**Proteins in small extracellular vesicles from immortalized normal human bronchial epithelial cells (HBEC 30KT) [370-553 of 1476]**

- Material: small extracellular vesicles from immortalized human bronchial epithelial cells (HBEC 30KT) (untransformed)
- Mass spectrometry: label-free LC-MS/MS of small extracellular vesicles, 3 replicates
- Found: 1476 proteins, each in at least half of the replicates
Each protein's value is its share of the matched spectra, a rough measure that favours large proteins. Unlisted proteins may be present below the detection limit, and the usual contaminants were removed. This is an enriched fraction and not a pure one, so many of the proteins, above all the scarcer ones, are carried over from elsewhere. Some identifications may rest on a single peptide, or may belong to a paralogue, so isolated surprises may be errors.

- Dihydropyrimidinase-related protein 2 (DPYSL2) — 0.02%, annotated in: cytoplasm and cytosol
- HLA class I histocompatibility antigen, C alpha chain (HLA-C) — 0.02%, annotated in: cell membrane and endoplasmic reticulum
- Septin-9 (SEPTIN9) — 0.02%, annotated in: cytoplasm and cytoskeleton
- Kinectin (KTN1) — 0.019%, annotated in: endoplasmic reticulum
- Protein-glutamine gamma-glutamyltransferase 2 (TGM2) — 0.019%, annotated in: cytoplasm and cytosol
- F-actin-capping protein subunit alpha-1 (CAPZA1) — 0.019%, annotated in: cytoplasm and cytoskeleton
- Eukaryotic translation initiation factor 3 subunit B (EIF3B) — 0.019%, annotated in: cytoplasm and stress granule
- 26S proteasome non-ATPase regulatory subunit 2 (PSMD2) — 0.019%
- Plastin-2 (LCP1) — 0.019%, annotated in: cytoplasm and cytoskeleton
- Phosphoserine aminotransferase (PSAT1) — 0.019%
- Plasma membrane calcium-transporting ATPase 4 (ATP2B4) — 0.019%, annotated in: cell membrane and cell projection
- Large ribosomal subunit protein uL1 (RPL10A) — 0.019%, annotated in: cytoplasm
- Follistatin-related protein 3 (FSTL3) — 0.019%, annotated in: secreted and nucleus
- Actin-related protein 2/3 complex subunit 2 (ARPC2) — 0.019%, annotated in: cytoplasm and cytoskeleton
- Protein Niban 2 (NIBAN2) — 0.019%, annotated in: cytoplasm and cytosol
- Periplakin (PPL) — 0.019%, annotated in: cell junction and desmosome
- Leukocyte elastase inhibitor (SERPINB1) — 0.019%, annotated in: secreted and cytoplasm
- Ras-related protein Ral-B (RALB) — 0.019%, annotated in: cell membrane and midbody
- Hsc70-interacting protein (ST13) — 0.019%, annotated in: cytoplasm
- Actin-related protein 2/3 complex subunit 1B (ARPC1B) — 0.019%, annotated in: cytoplasm and cytoskeleton
- Integrin alpha-5 (ITGA5) — 0.018%, annotated in: cell membrane and cell junction
- Heat shock protein 105 kDa (HSPH1) — 0.018%, annotated in: cytoplasm
- Macrophage migration inhibitory factor (MIF) — 0.018%, annotated in: secreted and cytoplasm
- Proteasome subunit beta type-3 (PSMB3) — 0.018%, annotated in: cytoplasm and nucleus
- Carboxypeptidase B2 (CPB2) — 0.018%, annotated in: secreted
- Eukaryotic translation initiation factor 3 subunit L (EIF3L) — 0.018%, annotated in: cytoplasm
- Unconventional myosin-Ic (MYO1C) — 0.018%, annotated in: cytoplasm and nucleus
- Thioredoxin (TXN) — 0.018%, annotated in: nucleus and cytoplasm
- Large ribosomal subunit protein P2 (RPLP2) — 0.018%
- Protein mono-ADP-ribosyltransferase PARP4 (PARP4) — 0.018%, annotated in: cytoplasm and nucleus
- Immunoglobulin lambda-like polypeptide 5 (IGLL5) — 0.018%, annotated in: secreted
- Proteasome subunit alpha type-2 (PSMA2) — 0.018%, annotated in: cytoplasm and nucleus
- Rho GDP-dissociation inhibitor 1 (ARHGDIA) — 0.018%, annotated in: cytoplasm
- 26S proteasome non-ATPase regulatory subunit 12 (PSMD12) — 0.017%
- Protein TFG (TFG) — 0.017%, annotated in: endoplasmic reticulum
- Protein disulfide-isomerase A6 (PDIA6) — 0.017%, annotated in: endoplasmic reticulum and cell membrane
- Ras-related protein Rab-10 (RAB10) — 0.017%, annotated in: cytoplasmic vesicle membrane and Golgi
- Multifunctional procollagen lysine hydroxylase and glycosyltransferase LH3 (PLOD3) — 0.017%, annotated in: rough endoplasmic reticulum and endoplasmic reticulum
- Protein AHNAK2 (AHNAK2) — 0.017%, annotated in: nucleus
- Guanine nucleotide-binding protein G(I)/G(S)/G(T) subunit beta-2 (GNB2) — 0.017%, annotated in: cytoplasm and perinuclear region
- UTP--glucose-1-phosphate uridylyltransferase (UGP2) — 0.017%, annotated in: cytoplasm
- Beta-1,4-galactosyltransferase 1 (B4GALT1) — 0.017%, annotated in: Golgi and cell membrane
- Spliceosome RNA helicase DDX39B (DDX39B) — 0.017%, annotated in: nucleus and cytoplasm
- Serum amyloid A-2 protein (SAA2) — 0.017%, annotated in: secreted
- Leukotriene A-4 hydrolase (LTA4H) — 0.017%, annotated in: cytoplasm
- PDZ and LIM domain protein 1 (PDLIM1) — 0.017%, annotated in: cytoplasm and cytoskeleton
- Histidine--tRNA ligase, cytoplasmic (HARS1) — 0.017%, annotated in: cytoplasm
- Heterogeneous nuclear ribonucleoprotein Q (SYNCRIP) — 0.017%, annotated in: cytoplasm and microsome
- Actin-related protein 2/3 complex subunit 4 (ARPC4) — 0.017%, annotated in: cytoplasm and cytoskeleton
- Clathrin light chain B (CLTB) — 0.016%, annotated in: cytoplasmic vesicle membrane and membrane
- Cytoplasmic FMR1-interacting protein 1 (CYFIP1) — 0.016%, annotated in: cytoplasm and perinuclear region
- Isocitrate dehydrogenase [NADP] cytoplasmic (IDH1) — 0.016%, annotated in: cytoplasm and cytosol
- 26S proteasome non-ATPase regulatory subunit 6 (PSMD6) — 0.016%
- Septin-2 (SEPTIN2) — 0.016%, annotated in: cytoplasm and cytoskeleton
- 10 kDa heat shock protein, mitochondrial (HSPE1) — 0.016%, annotated in: mitochondrion
- Transcription intermediary factor 1-beta (TRIM28) — 0.016%, annotated in: nucleus
- Gap junction beta-2 protein (GJB2) — 0.016%, annotated in: cell membrane and cell junction
- Radixin (RDX) — 0.016%, annotated in: cell membrane and cytoplasm
- Protein transport protein Sec31A (SEC31A) — 0.016%, annotated in: cytoplasm and cytoplasmic vesicle
- Heterogeneous nuclear ribonucleoprotein K (HNRNPK) — 0.016%, annotated in: cytoplasm and nucleus
- Monocarboxylate transporter 1 (SLC16A1) — 0.016%, annotated in: cell membrane and basolateral cell membrane
- Large ribosomal subunit protein uL14 (RPL23) — 0.016%, annotated in: cytoplasm
- 26S protease regulatory subunit 6A (PSMC3) — 0.016%
- DNA damage-binding protein 1 (DDB1) — 0.016%, annotated in: cytoplasm and nucleus
- Stress-70 protein, mitochondrial (HSPA9) — 0.016%, annotated in: mitochondrion and nucleus
- Small ribosomal subunit protein eS4, X isoform (RPS4X) — 0.016%, annotated in: cytoplasm and nucleus
- Parkinson disease protein 7 (PARK7) — 0.016%, annotated in: cell membrane and cytoplasm
- Tropomyosin 1 (Alpha), isoform CRA_f (TPM1) — 0.016%
- Desmoglein-3 (DSG3) — 0.015%, annotated in: cell membrane and cell junction
- Eukaryotic translation initiation factor 2 subunit 3 (EIF2S3) — 0.015%, annotated in: cytoplasm and cytosol
- 72 kDa type IV collagenase (MMP2) — 0.015%, annotated in: secreted and extracellular space
- 60 kDa heat shock protein, mitochondrial (HSPD1) — 0.015%, annotated in: mitochondrion
- 26S proteasome non-ATPase regulatory subunit 14 (PSMD14) — 0.015%
- Disintegrin and metalloproteinase domain-containing protein 9 (ADAM9) — 0.015%, annotated in: cell membrane and secreted
- CD82 antigen (CD82) — 0.015%, annotated in: cell membrane and cytoplasmic vesicle
- Importin-5 (IPO5) — 0.015%, annotated in: cytoplasm and nucleus
- Transaldolase (TALDO1) — 0.015%, annotated in: nucleus and cytoplasm
- Monocarboxylate transporter 4 (SLC16A3) — 0.015%, annotated in: cell membrane and basolateral cell membrane
- Cytosolic non-specific dipeptidase (CNDP2) — 0.015%, annotated in: cytoplasm
- Coronin-1C (CORO1C) — 0.015%, annotated in: cell membrane and cell projection
- Myristoylated alanine-rich C-kinase substrate (MARCKS) — 0.015%, annotated in: cell membrane and cytoplasm
- Small ribosomal subunit protein uS17 (RPS11) — 0.015%, annotated in: cytoplasm and nucleus
- Serine incorporator 5 (SERINC5) — 0.015%, annotated in: cell membrane and cytoplasm
- Immunoglobulin heavy constant delta (IGHD) — 0.015%, annotated in: secreted and cell membrane
- AP-2 complex subunit mu (AP2M1) — 0.015%, annotated in: cell membrane and membrane
- Cathepsin Z (CTSZ) — 0.015%, annotated in: lysosome
- STE20-like serine/threonine-protein kinase (SLK) — 0.015%, annotated in: cytoplasm
- 14-3-3 protein eta (YWHAH) — 0.014%
- Galectin-3 (LGALS3) — 0.014%, annotated in: cytoplasm and nucleus
- Tissue factor (F3) — 0.014%, annotated in: membrane and secreted
- Charged multivesicular body protein 1b (CHMP1B) — 0.014%, annotated in: cytoplasm and cytosol
- Septin-7 (SEPTIN7) — 0.014%, annotated in: cytoplasm and chromosome
- Nucleoprotein TPR (TPR) — 0.014%, annotated in: nucleus and nuclear pore complex
- Insulin-like growth factor-binding protein 6 (IGFBP6) — 0.014%, annotated in: secreted
- 26S proteasome regulatory subunit 6B (PSMC4) — 0.014%, annotated in: cytoplasm and nucleus
- Serine/threonine-protein phosphatase PP1-alpha catalytic subunit (PPP1CA) — 0.014%, annotated in: cytoplasm and nucleus
- Aspartate aminotransferase, mitochondrial (GOT2) — 0.014%, annotated in: mitochondrion and cell membrane
- Beta-mannosidase (MANBA) — 0.014%, annotated in: lysosome
- Tubulin alpha-4A chain (TUBA4A) — 0.014%, annotated in: cytoplasm and cytoskeleton
- Transgelin-2 (TAGLN2) — 0.014%
- 26S proteasome regulatory subunit 4 (PSMC1) — 0.014%, annotated in: cytoplasm and nucleus
- Peroxiredoxin-2 (PRDX2) — 0.014%, annotated in: cytoplasm
- Procollagen-lysine,2-oxoglutarate 5-dioxygenase 2 (PLOD2) — 0.014%, annotated in: rough endoplasmic reticulum membrane
- Catenin beta-1 (CTNNB1) — 0.013%, annotated in: cytoplasm and nucleus
- Lysyl oxidase homolog 2 (LOXL2) — 0.013%, annotated in: secreted and extracellular space
- Poliovirus receptor (PVR) — 0.013%, annotated in: cell membrane and secreted
- Endoplasmic reticulum resident protein 44 (ERP44) — 0.013%, annotated in: endoplasmic reticulum
- Small ribosomal subunit protein uS13 (RPS18) — 0.013%, annotated in: cytoplasm
- Calpain-1 catalytic subunit (CAPN1) — 0.013%, annotated in: cytoplasm and cell membrane
- Histone H1.5 (H1-5) — 0.013%, annotated in: nucleus and chromosome
- Palmitoyl-protein thioesterase 1 (PPT1) — 0.013%, annotated in: lysosome and secreted
- Desmoglein-2 (DSG2) — 0.013%, annotated in: cell membrane and cell junction
- Heat shock 70 kDa protein 13 (HSPA13) — 0.013%, annotated in: microsome and endoplasmic reticulum
- CAP-Gly domain-containing linker protein 1 (CLIP1) — 0.013%, annotated in: cytoplasm and cytoskeleton
- Complement factor H (CFH) — 0.013%, annotated in: secreted
- Large ribosomal subunit protein uL5 (RPL11) — 0.013%, annotated in: nucleus and nucleolus
- Eukaryotic translation initiation factor 5A-1 (EIF5A) — 0.013%, annotated in: cytoplasm and nucleus
- Tubulin beta-6 chain (TUBB6) — 0.013%, annotated in: cytoplasm and cytoskeleton
- Fermitin family homolog 1 (FERMT1) — 0.013%, annotated in: cytoplasm and cytoskeleton
- Leucine--tRNA ligase, cytoplasmic (LARS1) — 0.013%, annotated in: cytoplasm
- Guanine nucleotide-binding protein G(I)/G(S)/G(O) subunit gamma-12 (GNG12) — 0.013%, annotated in: cell membrane
- Peptidyl-prolyl cis-trans isomerase FKBP4 (FKBP4) — 0.013%, annotated in: cytoplasm and cytosol
- Bifunctional glutamate/proline--tRNA ligase (EPRS1) — 0.013%, annotated in: cytoplasm and cytosol
- General vesicular transport factor p115 (USO1) — 0.013%, annotated in: cytoplasm and cytosol
- Calcium-activated chloride channel regulator 4 (CLCA4) — 0.013%, annotated in: cell membrane and apical cell membrane
- Protein lifeguard 3 (TMBIM1) — 0.013%, annotated in: membrane and lysosome
- Annexin A3 (ANXA3) — 0.013%
- Stromelysin-2 (MMP10) — 0.012%, annotated in: secreted and extracellular space
- Glutathione peroxidase 3 (GPX3) — 0.012%, annotated in: secreted
- E3 ubiquitin-protein ligase HUWE1 (HUWE1) — 0.012%, annotated in: cytoplasm and nucleus
- ATP-dependent 6-phosphofructokinase, platelet type (PFKP) — 0.012%, annotated in: cytoplasm
- Ras-related protein Rab-1A (RAB1A) — 0.012%, annotated in: Golgi and endoplasmic reticulum
- UDP-glucose:glycoprotein glucosyltransferase 1 (UGGT1) — 0.012%, annotated in: endoplasmic reticulum
- Lysine--tRNA ligase (KARS1) — 0.012%, annotated in: cytoplasm and cytosol
- Arginine--tRNA ligase, cytoplasmic (RARS1) — 0.012%, annotated in: cytoplasm and cytosol
- Valine--tRNA ligase (VARS1) — 0.012%
- Aspartate--tRNA ligase, cytoplasmic (DARS1) — 0.012%, annotated in: cytoplasm and cytosol
- Acidic leucine-rich nuclear phosphoprotein 32 family member A (ANP32A) — 0.012%, annotated in: nucleus and cytoplasm
- Cysteine-rich motor neuron 1 protein (CRIM1) — 0.012%, annotated in: secreted and cell membrane
- Cation-independent mannose-6-phosphate receptor (IGF2R) — 0.012%, annotated in: Golgi and endosome membrane
- Ras-related protein Rab-6A (RAB6A) — 0.012%, annotated in: Golgi and cytoplasmic vesicle
- Multivesicular body subunit 12A (MVB12A) — 0.012%, annotated in: cytoplasm and nucleus
- Annexin A4 (ANXA4) — 0.012%, annotated in: zymogen granule membrane
- Nicotinamide phosphoribosyltransferase (NAMPT) — 0.012%, annotated in: nucleus and cytoplasm
- Peptidyl-prolyl cis-trans isomerase B (PPIB) — 0.012%, annotated in: virion and endoplasmic reticulum
- Peroxiredoxin-6 (PRDX6) — 0.012%, annotated in: cytoplasm and lysosome
- Prostaglandin E synthase 3 (PTGES3) — 0.012%, annotated in: cytoplasm
- A-kinase anchor protein 12 (AKAP12) — 0.012%, annotated in: cytoplasm and cell cortex
- Vacuolar protein sorting-associated protein 35 (VPS35) — 0.012%, annotated in: cytoplasm and membrane
- Small ribosomal subunit protein eS1 (RPS3A) — 0.012%, annotated in: cytoplasm and nucleus
- 26S proteasome non-ATPase regulatory subunit 11 (PSMD11) — 0.012%, annotated in: nucleus and cytoplasm
- Carboxypeptidase A4 (CPA4) — 0.012%, annotated in: secreted
- Coatomer subunit beta' (COPB2) — 0.012%, annotated in: cytoplasm and cytosol
- Protein-L-isoaspartate(D-aspartate) O-methyltransferase (PCMT1) — 0.012%, annotated in: cytoplasm and cytosol
- CCN family member 1 (CCN1) — 0.011%, annotated in: secreted
- Envoplakin (EVPL) — 0.011%, annotated in: cell junction and desmosome
- Keratin, type I cytoskeletal 19 (KRT19) — 0.011%
- Calumenin (CALU) — 0.011%, annotated in: endoplasmic reticulum and Golgi
- Serpin B6 (SERPINB6) — 0.011%, annotated in: cytoplasm
- Actin-related protein 2/3 complex subunit 3 (ARPC3) — 0.011%, annotated in: cytoplasm and cytoskeleton
- 182 kDa tankyrase-1-binding protein (TNKS1BP1) — 0.011%, annotated in: nucleus and cytoplasm
- Cadherin-13 (CDH13) — 0.011%, annotated in: cell membrane and cytoplasm
- Endoplasmic reticulum aminopeptidase 2 (ERAP2) — 0.011%, annotated in: endoplasmic reticulum
- Tetraspanin-6 (TSPAN6) — 0.011%, annotated in: membrane
- Y-box-binding protein 1 (YBX1) — 0.011%, annotated in: cytoplasm and nucleus
- Aldo-keto reductase family 1 member B1 (AKR1B1) — 0.011%, annotated in: cytoplasm
- Peroxiredoxin-4 (PRDX4) — 0.011%, annotated in: cytoplasm and endoplasmic reticulum
- Semaphorin-3F (SEMA3F) — 0.011%
- Aspartate aminotransferase, cytoplasmic (GOT1) — 0.011%, annotated in: cytoplasm
- Staphylococcal nuclease domain-containing protein 1 (SND1) — 0.011%, annotated in: cytoplasm and nucleus
- Lactoylglutathione lyase (GLO1) — 0.011%
- Histone H3-7 (H3-7) — 0.011%, annotated in: nucleus and chromosome
- Ras-related protein Rab-5C (RAB5C) — 0.011%, annotated in: cell membrane and early endosome membrane
- Serum amyloid A-4 protein (SAA4) — 0.011%, annotated in: secreted
- Serine/threonine-protein phosphatase 2A catalytic subunit alpha isoform (PPP2CA) — 0.011%, annotated in: cytoplasm and nucleus
- Golgi apparatus protein 1 (GLG1) — 0.011%, annotated in: Golgi and cytoplasm
- UDP-glucuronic acid decarboxylase 1 (UXS1) — 0.011%, annotated in: Golgi
- Sortilin-related receptor (SORL1) — 0.011%, annotated in: Golgi and endosome membrane
- Epidermal growth factor receptor kinase substrate 8-like protein 2 (EPS8L2) — 0.011%, annotated in: cytoplasm and cell projection
- Mitogen-activated protein kinase kinase kinase kinase 4 (MAP4K4) — 0.011%
- Lactosylceramide 1,3-N-acetyl-beta-D-glucosaminyltransferase (B3GNT5) — 0.011%, annotated in: Golgi
- Glutathione S-transferase omega-1 (GSTO1) — 0.011%, annotated in: cytoplasm and cytosol
- HLA class I histocompatibility antigen, B alpha chain (HLA-B) — 0.011%, annotated in: cell membrane and endoplasmic reticulum
- Puromycin-sensitive aminopeptidase (NPEPPS) — 0.01%, annotated in: cytoplasm and cytosol